**Sus scrofa NDUFAF3, NADH dehydrogenase [ubiquinone] 1 alpha subcomplex assembly factor 3**

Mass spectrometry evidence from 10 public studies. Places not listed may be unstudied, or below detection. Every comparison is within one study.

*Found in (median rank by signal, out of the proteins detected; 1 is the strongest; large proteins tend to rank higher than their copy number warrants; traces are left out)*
  anterior pituitary cells | #2200 of 6400 (1 study)
  skeletal muscle | #1500 of 3000 (1 study)
  heart left ventricle | #1800 of 3500 (1 study)
  left ventricle | #2300 of 5000 (1 study)
  right ventricle | #2600 of 5000 (1 study)
  right atrium | #2700 of 5200 (1 study)
  longissimus dorsi muscle | #2700 of 5100 (1 study)
  left atrium | #2800 of 5200 (1 study)
  caudate nucleus | #2900 of 5100 (1 study)
  liver | #3100 of 5600 (1 study)
  pancreatic ductal organoids | #4000 of 8300 (1 study)
  cerebral cortex | #3100 of 4600 (1 study)
  pancreas | #4000 of 6500 (2 studies, 3800 to 4200)

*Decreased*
  Duchenne muscular dystrophy model (DMD exon 52 deletion) vs wild type — skeletal muscle (tibialis cranialis) of 3.5-month-old pigs — 1.6× (n=3)